Triticum aestivum A0A3B6ELC9 TRASH domain-containing protein

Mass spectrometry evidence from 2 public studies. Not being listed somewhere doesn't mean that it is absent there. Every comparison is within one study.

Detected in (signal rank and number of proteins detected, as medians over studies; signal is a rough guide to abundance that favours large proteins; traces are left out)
leaf [rank 630 of 4100 (1 study)]
root [rank 1300 of 6100 (1 study)]

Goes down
leaves of hydroponically grown wheat seedlings (cultivar Leningradskaya 6); drought (20% PEG-6000, 8 days) vs control: 1.3x (n=3)